== Ddx39 RNA helicase in Mus musculus ==

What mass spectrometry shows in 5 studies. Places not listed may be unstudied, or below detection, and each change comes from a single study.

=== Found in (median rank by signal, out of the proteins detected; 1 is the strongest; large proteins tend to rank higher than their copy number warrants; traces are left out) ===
ML-1 cells — #640 of 7000 (1 study)
tendon — #740 of 2300 (1 study)
Hepa 1-6 cells — #1100 of 4500 (1 study)

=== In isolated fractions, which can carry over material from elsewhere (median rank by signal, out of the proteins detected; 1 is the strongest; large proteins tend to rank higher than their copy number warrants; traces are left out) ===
forebrain excitatory neurons, nucleus — #370 of 2100 (1 study)
MH-S cells, extracellular vesicles — #560 of 4300 (1 study)